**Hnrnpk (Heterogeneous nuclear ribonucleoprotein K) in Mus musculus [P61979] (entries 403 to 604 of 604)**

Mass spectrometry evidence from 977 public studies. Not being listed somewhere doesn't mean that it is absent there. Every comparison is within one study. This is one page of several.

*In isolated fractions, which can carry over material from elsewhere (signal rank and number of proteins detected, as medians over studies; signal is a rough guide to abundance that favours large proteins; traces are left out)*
- brain microvessels, microvascular fragments; #110 of 9100 (1 study)
- MC38 cells, culture medium; #50 of 1800 (1 study)
- liver, pericentric heterochromatin; #57 of 2100 (1 study)
- dental epithelium, nucleus; #62 of 2000 (1 study)
- blood plasma, extracellular vesicles; #55 of 1500 (1 study)
- small intestinal epithelial cells, membranes; #120 of 6400 (1 study)
- forebrain excitatory neurons, nucleus; #76 of 2100 (1 study)
- iKras PDAC cells, OOPS organic phase; #86 of 2600 (1 study)
- J774 macrophages, light membranes; #100 of 3100 (1 study)
- liver, post-nuclear supernatant; #110 of 3800 (1 study)
- RAW264.7 cells, phagosomes; #100 of 2800 (1 study)
- embryonic fibroblasts, chromatin gradient fraction 5; #46 of 570 (1 study)
- bone marrow neutrophils, neutrophil extracellular traps; #130 of 4600 (1 study)
- spinal cord, insoluble fraction; #120 of 3800 (1 study)
- cerebral cortex, cytosol; #190 of 8200 (1 study)
- cortical cultures, culture medium (Mus musculus with Human alphaherpesvirus 1); #110 of 2600 (1 study)
- embryonic fibroblasts, chromatin gradient fraction 4; #93 of 1900 (1 study)
- bone marrow neutrophils, neutrophil extracellular traps (Mus musculus with SFTS virus); #140 of 4200 (1 study)
- embryonic fibroblasts, membranes; #130 of 3700 (1 study)
- MIN6 cells, culture medium; #71 of 1100 (1 study)
- cancer-associated fibroblasts, culture medium; #130 of 3400 (1 study)
- astrocytes, culture medium; #130 of 3400 (1 study)
- small intestinal epithelial cells, cytosol; #160 of 4900 (1 study)
- stem cells, chromatin; #150 of 4300 (1 study)
- cortical cultures, culture medium; #120 of 2500 (1 study)
- hippocampus, cytosol; #210 of 7800 (1 study)
- induced regulatory T cells, cell surface; #120 of 2400 (1 study)
- embryonic fibroblasts, chromatin gradient fraction 2; #110 of 1900 (1 study)
- embryonic fibroblasts, chromatin gradient fraction 3; #83 of 990 (1 study)
- bone marrow, cytoplasm; #230 of 7300 (1 study)
- primary hepatocytes, culture medium; #150 of 2900 (1 study)
- E0771 LM2 cells, plasma membrane; #160 of 3300 (1 study)
- pancreatic cancer cells, culture medium; #150 of 2800 (1 study)
- pancreas, extracellular matrix-enriched fraction; #100 of 1200 (1 study)
- hippocampus, soluble fraction; #120 of 1500 (1 study)
- mesothelial cells, cytosol; #200 of 4200 (1 study)
- brain, ribosomes; #59 of 340 (1 study)
- Engelbreth-Holm-Swarm sarcoma, extracellular matrix; #130 of 1600 (1 study)
- MH-S cells, extracellular vesicles; #210 of 4300 (1 study)
- retina photoreceptor segments, photoreceptor segments; #180 of 3000 (1 study)
- Neuro-2a cells, soluble fraction; #120 of 1300 (1 study)
- RAW264.7 cells, culture medium; #88 of 680 (1 study)
- GT1-7 cells, mitochondria; #200 of 3400 (1 study)
- hepatic stellate cells, cytosol; #200 of 3100 (1 study)
- bone marrow-derived macrophages, phagosomes; #160 of 2100 (1 study)
- bone marrow-derived dendritic cells, phagosomes; #170 of 2300 (1 study)
- cytotoxic T cells, culture medium; #120 of 1000 (1 study)
- embryonic stem cells, acid-extracted histones; #130 of 1200 (1 study)
- cerebral cortex, synaptic fraction; #160 of 1700 (1 study)
- gonadal white adipocytes, culture medium; #360 of 6900 (1 study)
- testis, 80S ribosomes; #170 of 1400 (1 study)
- Matrigel, extracellular matrix; #99 of 460 (1 study)
- Tm1 cells, culture medium; #140 of 940 (1 study)
- T cells, extracellular vesicles; #120 of 620 (1 study)
- brain, RNA-bound proteins (XRNAX); #130 of 670 (1 study)
- lung, soluble fraction; #220 of 1900 (1 study)
- brain and spinal cord, myelin; #340 of 4400 (1 study)
- brown adipose tissue, mitochondria; #340 of 4300 (1 study)
- intestinal organoids, mitochondria; #280 of 2700 (1 study)
- cerebellum, synaptic membranes; #300 of 3000 (1 study)
- GT1-7 cells, light organelle pellet; #320 of 3500 (1 study)
- embryonic stem cells, mitotic chromosomes; #310 of 3100 (1 study)
- embryonic fibroblasts, culture medium; #270 of 2300 (2 studies, 210 to 330)
- liver, cytoplasm; #480 of 6600 (1 study)
- Melan-a cells, culture medium; #170 of 850 (1 study)
- RAW264.7 cells, extracellular vesicles; #180 of 930 (1 study)
- primary myoblasts, cytoplasm; #380 of 3800 (1 study)
- heart, membranes; #440 of 4900 (1 study)
- triceps brachii muscle, soluble fraction; #180 of 720 (1 study)
- prostate dorsolateral lobe, extracellular matrix; #230 of 1200 (1 study)
- bone marrow-derived macrophages, extracellular vesicles; #200 of 830 (1 study)
- lung, insoluble fraction; #300 of 2000 (1 study)
- skeletal muscle, soluble fraction; #380 of 3100 (1 study)
- heart, mitochondria; #290 of 1700 (2 studies, 280 to 290)
- MIN6 cells, extracellular vesicles; #230 of 1100 (1 study)
- B16-F10 cells, protein aggregates; #260 of 1400 (1 study)
- cortical neurons, axons; #240 of 1100 (1 study)
- brain endothelial cells, culture medium; #320 of 2000 (1 study)
- bone marrow-derived macrophages, culture medium; #250 of 1200 (1 study)
- embryonic fibroblasts, cytoplasm; #330 of 2000 (1 study)
- dermal fibroblasts, culture medium; #250 of 1100 (2 studies, 120 to 390)
- cerebral cortex, synaptoneurosomes; #720 of 8600 (1 study)
- splenic dendritic cells, plasma membrane; #290 of 1400 (1 study)
- T-cell blasts, exosomes; #440 of 3100 (1 study)
- 4T1 cells, extracellular vesicles; #260 of 1100 (1 study)
- gastrocnemius muscle, soluble fraction; #520 of 4300 (1 study)
- embryonic stem cells, cell surface; #260 of 1000 (1 study)
- reprogrammed hepatocytes, culture medium; #340 of 1700 (1 study)
- hippocampus, synaptic membranes; #460 of 2900 (1 study)
- heart left ventricle, soluble fraction; #530 of 3800 (1 study)
- cytotoxic T cells, extracellular vesicles; #280 of 1100 (2 studies, 160 to 400)
- prefrontal cortex, synaptic membranes; #480 of 3100 (1 study)
- splenic dendritic cells, intracellular compartment; #340 of 1500 (1 study)
- fibroblasts, culture medium; #380 of 1900 (2 studies, 310 to 460)
- 3T3-J2 fibroblasts, culture medium; #290 of 1100 (1 study)
- cerebral cortex, synaptosomes; #700 of 6400 (2 studies)
- heart, decellularized extracellular matrix; #450 of 2600 (1 study)
- brain endothelial cells, extracellular vesicles; #630 of 4900 (1 study)
- macrophages, ribosomes; #340 of 1400 (1 study)
- brown adipocytes, mitochondria; #510 of 3200 (1 study)
- SCLC cells, extracellular vesicles; #430 of 2300 (1 study)
- neocortex, polysomes; #410 of 2000 (1 study)
- hippocampus, synaptosomes; #660 of 4800 (3 studies, 370 to 730)
- liver, membranes; #570 of 3500 (1 study)
- T-cell blasts, T-cell immunological synaptosomes; #560 of 3300 (1 study)
- inferior colliculus, synaptosome-enriched P2 fraction; #680 of 4700 (1 study)
- tail tendon, soluble fraction; #500 of 2600 (1 study)
- C2C12 myotubes, culture medium; #350 of 1200 (1 study)
- liver, extracellular vesicles; #390 of 1400 (1 study)
- primary hepatocytes, insoluble fraction; #500 of 2200 (1 study)
- brain, synaptoneurosomes; #720 of 4300 (1 study)
- neocortex, 80S ribosomes; #540 of 2200 (1 study)
- liver, mitochondria; #550 of 2400 (2 studies, 480 to 620)
- skeletal muscle, cytosol; #440 of 1500 (1 study)
- hippocampus, autophagic vesicles; #520 of 1800 (1 study)
- striatum, synaptosomes; #1100 of 7800 (1 study)
- kidney, extracted fraction; #660 of 2300 (1 study)
- brain, membranes; #880 of 3900 (3 studies, 210 to 1100)
- striatum, synaptic membranes; #780 of 3000 (1 study)
- hippocampus, P2 membrane fraction; #840 of 2900 (1 study)
- dermal microvascular endothelial cells, extracellular vesicles; #940 of 3300 (1 study)
- lung, extracellular vesicles; #1000 of 3600 (1 study)

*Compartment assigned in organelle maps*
- nucleus, non-chromatin; E14TG2a cells

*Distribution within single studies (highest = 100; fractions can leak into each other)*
- blastocyst 100, morula 26, 8-cell embryo 9, 4-cell embryo 9, down to germinal vesicle oocytes 1
- spleen 100, cerebellum 75, telencephalon 50, lung 45, down to heart 35
- thymus 100, spleen 64, lung 26, kidney 8
- blastocyst 100, morula 57, 8-cell embryo 36, 4-cell embryo 30, down to late 2-cell embryo 25
- brain nucleus 100, liver nucleus 95, liver pericentric heterochromatin 24, brain pericentric heterochromatin 21
- microglia 100, cultured microglia 29, BV-2 cells 26
- small intestine 100, spleen 75, liver 73, large intestine 73, down to skeletal muscle 31
- fractions of neural stem cells: nucleus 100, cytosol 37, whole 36
- rod photoreceptors 100, cone photoreceptors 62, retina 39
- fractions of 4T1 cells: large extracellular vesicles 100, small extracellular vesicles 93, blebbisomes 84, 2800 g pellet 60, down to motile vesicles 8

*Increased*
- blastocysts from C57BL/6J female x PWK/PhJ male mice, cultured in vitro from 8-cell embryos vs full-grown oocytes of C57BL/6J female mice | blastocyst vs full-grown oocyte | 13× (n=2)
- cochleae of male BALB/c mice vs cochleae of adult male BALB/c mice | neonatal vs normal-hearing adult | 1.7× (n=3)
- decellularized extracellular matrix of colon from mice | DSS colitis day 80 vs healthy | 1.8× (n=5)
- frontal cortex of adult male C57BL/6 mice | chronic restraint stress vs no stress, both on Western diet | 1.8× (n=8)
- heart tissue of mice | heterozygous Chchd10 mutant knock-in vs wild type | 1.3× (n=4)
- kidney of adult mice | unilateral ureteral obstruction vs sham operation | 1.8× (n=5)
- mitochondria isolated from liver of adult C3H/HeJ mice | DEN-induced tumor vs nontumor tissue of DEN-treated mice | 2.5× (n=9)
- liver of LAP-tTA/tetO-MYC mice | MYC-driven hepatocellular carcinoma (MYC on) vs normal liver (MYC off) | 3.2× (n=9)
- oocyte-like cells (mini-oocytes) induced in culture from mouse embryonic stem cells vs fully grown oocytes collected from ovaries of mice | 4F mini-oocytes (day 21) vs in vivo fully grown oocytes | 9.3× (n=3)
- oocyte-like cells (mini-oocytes) induced in culture from mouse embryonic stem cells vs fully grown oocytes collected from ovaries of mice | 8F mini-oocytes (day 21) vs in vivo fully grown oocytes | 6.3× (n=3)
- mouse oocytes and pre-implantation embryos, zona pellucida removed | morula vs 8-cell embryo | 2.8× (n=2)
- sorted blood reticulocytes of mice | Ube2h conditional knockout (Vav1-Cre) vs wild type | 1.4× (n=3)
- sorted blood reticulocytes of mice | Maea conditional knockout (Vav1-Cre) vs wild type | 1.4× (n=2)
- superior mesenteric artery of 14-week-old mice | smooth muscle-specific LRP1 knockout vs wild type | 1.8× (n=4)
- tears of adult female mice | corneal abrasion (18 h) vs basal, in Pax6+/+ mice | 1.7× (n=5)

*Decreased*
- membrane fraction of bone marrow cells from INR leukemic mice co-cultured with bone marrow endothelial cells | Compound 27 Elovl1 inhibitor (7 days) vs vehicle | 1.8× (n=3)
- brain of C57BL/6J mice | 4 weeks vs 1 week of age | 1.5× (n=9)
- conditioned serum-free medium of differentiated C2C12 myotubes | insulin (10 nM, 6 h) vs untreated | 1.6× (n=5)
- EpCAM+ colonic epithelial cells sorted from distal colon of C57BL/6 mice | CRM12 C. rodentium-attached cells (6 dpi) vs uninfected | 1.4× (n=3)
- ultrapure mitochondria isolated from hearts of 17-week-old mice | Ssbp1 knockout vs control | 1.4× (n=5)
- neutrophils differentiated from mouse Hoxb8 cells for 4 days vs mouse Hoxb8 cell-derived progenitors, before differentiation | day 4 neutrophils vs day 0 progenitors, control cells | 1.6× (n=3)
- kidney of C57BL/6J mice | 4 weeks vs 1 week of age | 1.8× (n=10)
- whole lenses of postnatal day 1 C57BL/6J mice vs whole lenses of embryonic day 15.5 C57BL/6J mice | postnatal day 1 vs embryonic day 15.5, wild type | 1.3× (n=3)
- whole lenses of postnatal day 30 C57BL/6J mice vs whole lenses of postnatal day 1 C57BL/6J mice | postnatal day 30 vs postnatal day 1, wild type | 1.7× (n=3)
- oocytes isolated from mouse ovaries | postnatal day 5 vs day 2 | 1.5× (n=6)
- oocytes isolated from mouse ovaries | postnatal day 15 vs day 10 | 3.3× (n=6)
- oocytes isolated from mouse ovaries | postnatal day 21 vs day 15 | 1.6× (n=6)

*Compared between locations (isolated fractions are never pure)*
- extracellular vesicles from mouse 4T1 breast cancer cells | MoVes vs small EVs | 10× lower (n=3)
- extracellular vesicles from mouse 4T1 breast cancer cells | MoVes vs large EVs | 14× lower (n=3)
- Mus musculus brain | pericentric heterochromatin vs whole nuclei, brain | 4.8× lower (n=3)
- Mus musculus | isolated brain endothelial cells vs full brain tissue | 1.7× higher (n=4)
- Mus musculus | dentate gyrus granule cells vs CA pyramidal cells | 2× higher (n=2)
- Mus musculus | lung vs kidney | 3× higher (n=3)
- Mus musculus membranes | lung vs liver | 2.4× higher (n=3)
- Mus musculus nuclear extract | lung vs liver, ZT7 | 1.8× lower (n=3)
- mouse neural stem cells | nucleus vs whole cell input | 2.8× higher (n=4)
- mouse neural stem cells | nucleus vs cytosol | 2.6× higher (n=4)
- Mus musculus | outer nuclear layer vs photoreceptor segments, in control mice | 5× higher (n=6)
- Mus musculus T-cell blasts | TIS vs parental cell lysate | 5.6× lower (n=3)
- Mus musculus T-cell blasts | exosomes vs parental cell lysate | 2.7× lower (n=3)
- Mus musculus T-cell blasts | TIS vs parental cell lysate | 2.2× lower (n=3)
- Mus musculus T-cell blasts | exosomes vs parental cell lysate | 4.2× lower (n=3)
- Mus musculus | telencephalon vs cerebellum | 1.5× lower (n=4)

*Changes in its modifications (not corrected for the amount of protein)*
- S121 phosphorylation (P61979): mouse Ba/F3 pro-B cells expressing JAK2 | JAK2 V617F vs wild-type JAK2, both untreated | 2× higher (n=4)
- S216 phosphorylation (P61979): mouse 3T3-L1 adipocytes differentiated in culture | TNF vs untreated, both insulin-stimulated | 2.4× higher (n=4)
- S216 phosphorylation (P61979): mouse 3T3-L1 adipocytes differentiated in culture | TNF vs untreated, both unstimulated | 2.8× higher (n=4)
- S216 phosphorylation (P61979): quiescent primary lung fibroblasts from mice, grown to confluence in culture | 450 mOsm/l medium vs 350 mOsm/l control, both at 37 °C | 2.2× lower (n=2)
- S216 phosphorylation (P61979): quiescent primary lung fibroblasts from mice, grown to confluence in culture | 32 °C vs 37 °C, both in 350 mOsm/l medium | 3× lower (n=2)
- S284 phosphorylation (P61979): mouse 3T3-L1 adipocytes differentiated in culture | chronic insulin vs untreated, both insulin-stimulated | 1.7× higher (n=4)
- S284 phosphorylation (P61979): mouse Ba/F3 pro-B cells expressing JAK2 | JAK2 V617F vs wild-type JAK2, both untreated | 2× lower (n=4)
- S284 phosphorylation (P61978): Erk1-knockout, Erk2-null mouse embryonic stem cells expressing analogue-sensitive Erk2 Q103A and inducible cRAF-ErT2 | 4OHT induction of cRAF-ErT2 (2 h) vs non-induced, both with DMSO | 1.5× lower (n=3)
- S284 phosphorylation (P61979): mouse NIH3T3 cell clones stably expressing human Erk1 | day 3 vs day 1 after plating, Erk1 R84H | 7.4× lower (n=3)
- S284 phosphorylation (P61979): mouse NIH3T3 cell clones stably expressing human Erk1 | BVD-523 vs no inhibitor, wild-type Erk1, day 3 | 2.6× lower (n=3)
- S284 phosphorylation (P61979): mouse NIH3T3 cell clones stably expressing human Erk1 | BVD-523 vs no inhibitor, Erk1 R84S, day 3 | 3.9× lower (n=3)
- S379 phosphorylation (P61979): mouse 3T3-L1 adipocytes differentiated in culture | insulin (100 nM, 10 min) vs no insulin, in control cells | 1.6× higher (n=6)
- S379 phosphorylation (P61979): mouse 3T3-L1 adipocytes differentiated in culture | antimycin A vs untreated, both insulin-stimulated | 1.6× higher (n=4)
- S379 phosphorylation (P61979): hippocampus of adult male C57BL/6N mice | pilocarpine-induced status epilepticus vs mock treatment, both 4 h after, diazepam given to both | 1.7× higher (n=4)
- S379 phosphorylation (P61979): liver of mice | long-acting glucagon analogue vs vehicle, chow diet | 2× higher (n=4)
- S379 phosphorylation (P61979): quiescent primary lung fibroblasts from mice, grown to confluence in culture | 32 °C vs 37 °C, both in 350 mOsm/l medium | 1.7× lower (n=2)
- S379 phosphorylation (P61979): muscle bundles of mice | compound 258 (2 h) vs vehicle (2 h) | 2.7× higher (n=5)
- S379 phosphorylation (P61979): muscle bundles of mice | compound 258 (30 min) vs vehicle (30 min) | 2.9× higher (n=5)
- S420 phosphorylation (P61979): mouse Ba/F3 pro-B cells expressing JAK2 | JAK2 V617F vs wild-type JAK2, both untreated | 2.8× lower (n=4)
- S420 phosphorylation (P61979): mouse Ba/F3 pro-B cells expressing JAK2 | ruxolitinib and EPO vs EPO alone, wild-type JAK2 | 1.5× lower (n=4)
- S420 phosphorylation (P61979): mouse Ba/F3 pro-B cells expressing JAK2 V617F | Ybx1 shRNA knockdown vs non-targeting shRNA | quantified only in shNT control (n=4)
- S420 phosphorylation (P61979): hippocampus of adult male C57BL/6N mice | pilocarpine-induced status epilepticus vs mock treatment, both 4 h after, diazepam given to both | 1.6× higher (n=4)
- T120 phosphorylation (P61979): mouse embryonic stem cells (E14TG2a) differentiated towards epiblast-like cells | 30 min of epiblast-like cell induction vs untreated | quantified only in 30 min (n=4)
- Y135 phosphotyrosine (P61979): mouse NMuMG mammary epithelial cells stably expressing the indicated construct | Fgfr2 lacking exon 18 vs full-length Fgfr2 | 2.5× higher (n=3)
- Y280 phosphotyrosine (P61979): mouse NMuMG mammary epithelial cells stably expressing the indicated construct | Fgfr2 lacking exon 18 vs full-length Fgfr2 | 4.2× higher (n=3)
- Y458 phosphotyrosine (P61979): mouse NMuMG mammary epithelial cells stably expressing the indicated construct | Fgfr2 lacking exon 18 vs full-length Fgfr2 | 1.7× higher (n=3)